**NADH-quinone oxidoreductase subunit C/D (nuoC), Yersinia pestis**

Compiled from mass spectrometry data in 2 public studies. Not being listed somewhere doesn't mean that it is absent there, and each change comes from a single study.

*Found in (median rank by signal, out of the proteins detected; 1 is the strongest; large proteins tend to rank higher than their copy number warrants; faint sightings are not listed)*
cultured cells — no. 110 of 1600 (1 study)
flea proventriculus (Yersinia pestis with Xenopsylla cheopis) — no. 230 of 1300 (1 study)

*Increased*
hdfR deletion vs wild type, grown at 21 °C — Yersinia pestis KIM10+ grown in LB broth at 21 °C to mid-exponential phase — 1.5x (n=5)
hdfR deletion vs wild type, grown at 37 °C — Yersinia pestis KIM10+ grown in LB broth at 37 °C to mid-exponential phase — 1.5x (n=5)